Title: Rattus norvegicus Ambp, Protein AMBP

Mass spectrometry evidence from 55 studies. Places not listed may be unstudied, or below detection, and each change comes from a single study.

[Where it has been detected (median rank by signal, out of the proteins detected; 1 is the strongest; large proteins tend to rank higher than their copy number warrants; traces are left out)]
• blood serum | rank 17 of 660 (2 studies, 10 to 24)
• urine | rank 58 of 1900 (1 study)
• blood plasma | rank 51 of 230 (3 studies, 50 to 56)
• cerebrospinal fluid | rank 150 of 730 (2 studies, 130 to 160)
• kidney | rank 500 of 4000 (6 studies, 220 to 890)
• liver microtissues | rank 290 of 880 (1 study)
• right atrium | rank 840 of 5700 (1 study)
• left atrium | rank 890 of 5600 (1 study)
• kidney tubules | rank 960 of 5900 (1 study)
• blood | rank 500 of 1400 (1 study)
• liver | rank 860 of 3300 (13 studies, middle half 720 to 1000)
• lung | rank 1100 of 5100 (3 studies, 350 to 1100)
• heart left ventricle | rank 920 of 3100 (4 studies, 430 to 1800)
• skin | rank 470 of 780 (1 study)
• right ventricle | rank 1300 of 5300 (1 study)
• left ventricle | rank 1300 of 5400 (1 study)
• bronchoalveolar lavage fluid | rank 620 of 1100 (1 study)
• ovary | rank 1000 of 2400 (1 study)
• glomerulus | rank 1600 of 6200 (1 study)
• heart | rank 1500 of 4300 (8 studies, middle half 960 to 2000)
• cochlea | rank 1100 of 2000 (1 study)
• heart ventricle | rank 1200 of 2100 (1 study)
• testis | rank 1500 of 2900 (3 studies, 1300 to 1800)
• trigeminal ganglion | rank 1900 of 4800 (1 study)
• submandibular gland | rank 1900 of 4700 (1 study)
• thymus | rank 1800 of 3800 (1 study)
• primary hepatocytes | rank 1300 of 2200 (1 study)
• neurointermediate lobe of pituitary | rank 2500 of 7400 (2 studies, 2100 to 2800)
• spleen | rank 1600 of 2600 (1 study)
• skeletal muscle | rank 1900 of 3400 (1 study)
• spinal cord | rank 2900 of 5100 (2 studies, 1000 to 4800)
• primitive heart tube | rank 4700 of 7100 (1 study)
• heart primordium | rank 4900 of 7200 (1 study)

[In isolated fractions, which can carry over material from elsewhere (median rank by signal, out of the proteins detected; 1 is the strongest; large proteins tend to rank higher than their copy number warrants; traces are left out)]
• primary hepatocytes, culture medium | rank 25 of 720 (1 study)
• blood plasma, depleted of abundant proteins | rank 68 of 2800 (2 studies, 45 to 92)
• urine, extracellular vesicles | rank 44 of 410 (1 study)
• outer renal cortex, depleted of abundant proteins | rank 290 of 1500 (1 study)
• juxtamedullary renal cortex, depleted of abundant proteins | rank 330 of 1500 (1 study)
• liver, microsomes | rank 1000 of 5400 (1 study)

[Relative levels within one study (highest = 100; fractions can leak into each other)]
• kidney 100, liver 55, heart 43, lung 37, down to testis 16
• kidney 100, lung 59, skeletal muscle 25, testis 4

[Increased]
• colonic epithelial cells isolated from male Wistar Munich rats; bile acid diet (1% w/w, 10 days) vs control diet: 1.5-fold (n=5)
• hearts of young Sprague-Dawley rats, males and females pooled; doxorubicin vs saline: 1.5-fold (n=6)
• lung tissue of rats; 3 h after oleic acid vs before treatment: 3-fold (n=3)
• lung tissue of rats; 6 h after oleic acid vs before treatment: 2.3-fold (n=3)
• spinal cord of adult Sprague-Dawley rats; cryoapplication spinal cord injury site vs intact (15 h): 5.9-fold (n=2)

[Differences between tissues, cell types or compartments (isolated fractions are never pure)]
• Rattus norvegicus; brain vs liver: quantified only in liver (n=3)
• femoral bone tissue of rats; defect callus with scaffold vs contralateral bone, diabetic rats, 21 days: 1.4-fold higher (n=4)
• Rattus norvegicus; kidney vs lung: 2.9-fold higher (n=8, technical repeats)
• Rattus norvegicus; kidney vs liver: 1.9-fold higher (n=3)
• Rattus norvegicus; tubules vs glomeruli, after ex vivo perifusion: 3-fold higher (n=3)
• Rattus norvegicus; liver vs brain: quantified only in liver (n=8, technical repeats)
• Rattus norvegicus; lung vs kidney: 1.8-fold lower (n=4)
• heart tissue of rats; right atrium vs right ventricle: 1.6-fold higher (n=3)
• Rattus norvegicus; skeletal muscle vs heart: quantified only in heart (n=8, technical repeats)
• Rattus norvegicus; leg muscle vs kidney: 3.5-fold lower (n=4)
• Rattus norvegicus; testis vs liver, both fresh frozen: 2.8-fold lower (n=4)
• Rattus norvegicus; testis vs kidney: 21-fold lower (n=4)
• Rattus norvegicus; testis vs liver: 1.7-fold lower (n=3)